# Carboxypeptidase B (CPB1) in Homo sapiens

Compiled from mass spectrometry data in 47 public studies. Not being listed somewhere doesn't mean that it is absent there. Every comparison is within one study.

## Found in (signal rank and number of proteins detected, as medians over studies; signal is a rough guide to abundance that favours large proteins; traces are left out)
- pancreas  no. 4 of 2600 (7 studies, 2 to 81)
- exocrine pancreas parenchyma  no. 7 of 2500 (1 study)
- pancreatic islets  no. 19 of 4100 (2 studies, 6 to 32)
- exocrine pancreas  no. 30 of 5800 (2 studies, 2 to 59)
- stool  no. 8 of 370 (1 study)
- pancreatic stroma  no. 69 of 2000 (1 study)
- pancreatic tumor  no. 140 of 7600 (3 studies, 120 to 790)
- feces (microbial community with Homo sapiens)  no. 27 of 260 (5 studies, 7 to 98)
- feces  no. 63 of 610 (1 study)
- gut microbiome (microbial community with Homo sapiens)  no. 75 of 790 (1 study)
- stool microbiome (microbial community with Homo sapiens)  no. 77 of 720 (1 study)
- municipal wastewater influent (microbial community with Homo sapiens)  no. 620 of 9000 (1 study)
- appendix  no. 710 of 2000 (1 study)
- surgical drain fluid  no. 800 of 1700 (1 study)
- visceral adipose tissue  no. 980 of 2500 (1 study)
- sperm  no. 1500 of 5000 (3 studies, 980 to 3500)
- colon  no. 1400 of 3500 (2 studies, 310 to 2500)
- cerebrospinal fluid  no. 980 of 1500 (2 studies, 810 to 1100)
- breast tumor  no. 2300 of 6700 (1 study)
- pancreatic neuroendocrine neoplasm  no. 2700 of 7000 (1 study)
- choroid plexus organoids  no. 2600 of 6300 (1 study)
- esophagus  no. 2300 of 4700 (2 studies)
- ileum  no. 2000 of 3500 (1 study)
- breast  no. 3200 of 6600 (2 studies, 2100 to 4300)
- fibroblasts  no. 5100 of 7600 (1 study)
- mammary xenograft tumor (Homo sapiens with Mus musculus)  no. 5600 of 8300 (1 study)

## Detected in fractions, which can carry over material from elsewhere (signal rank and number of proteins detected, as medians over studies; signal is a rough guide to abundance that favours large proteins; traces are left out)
- wastewater, soluble fraction (Homo sapiens with Sus scrofa with Gallus gallus with Bos taurus with Rattus norvegicus with Mus musculus)  no. 17 of 620 (1 study)
- blood plasma, depleted of abundant proteins  no. 260 of 1600 (3 studies, 85 to 400)

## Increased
- fresh-frozen tumour tissue from patients with liver or bile duct cancers; hepatocellular carcinoma vs intrahepatic cholangiocarcinoma on normal liver: 2.1× (n=6)
- postoperative abdominal drain fluid from patients after pancreatic surgery; postoperative leakage vs no leakage, day 1 after surgery: 14× (n=14)
- 0.2 µm-filtered soluble fraction of 24-h composite wastewater from the inlets of 10 wastewater treatment plants in Catalonia; April vs December sampling: 1.7× (n=10)

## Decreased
- colon tissue from colorectal cancer patients; colorectal cancer tumor vs adjacent normal tissue: 2.8× (n=45)
- microdissected parenchymal regions of pancreas from pancreatic ductal adenocarcinoma patients; neoplastic parenchyma vs histologically healthy acinar parenchyma: 58× (n=9)
- formalin-fixed paraffin-embedded pancreas tissue from people; acinar cell carcinoma vs normal: 240× (n=9)
- formalin-fixed paraffin-embedded pancreas tissue from people; pancreatoblastoma vs normal: 4000× (n=9)
- formalin-fixed paraffin-embedded pancreas tissue from people; pancreatic ductal adenocarcinoma vs normal: 1900× (n=9)
- 0.2 µm-filtered soluble fraction of 24-h composite wastewater from the inlets of 10 wastewater treatment plants in Catalonia; July vs December sampling: 3.1× (n=10)

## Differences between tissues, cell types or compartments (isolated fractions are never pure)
- Homo sapiens; islets vs exocrine tissue, non-pregnant: 6.4× lower (n=6)